Staphylococcus aureus nirB (Nitrite reductase)

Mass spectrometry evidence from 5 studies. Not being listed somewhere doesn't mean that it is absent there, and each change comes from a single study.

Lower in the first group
* pooled human serum (2 h) vs RPMI 1640 medium (2 h) [Staphylococcus aureus strain BPH2819 cultured cells]: 3.6× (n=6)
* crizotinib (0.5x MIC, 1 h) vs untreated [S. aureus Newman cultured in TSB]: 130× (n=3)
* crizotinib (0.5x MIC, 2 h) vs untreated [S. aureus Newman cultured in TSB]: 39× (n=3)
* 500 µM 2,2-dipyridyl (6 h) vs untreated [Staphylococcus aureus USA300 LAC wild-type cells grown in TSB]: quantified only in untreated (n=3)
* 6 µM L15 (5 h) vs DMSO [Staphylococcus aureus USA300 Lac (JE2) cells]: 10× (n=4)
* 6 h vs 3 h of growth [cells of Staphylococcus aureus USA300 LAC grown in TSB]: 8.5× (n=4)
* 16 h vs 3 h of growth [cells of Staphylococcus aureus USA300 LAC grown in TSB]: 23× (n=4)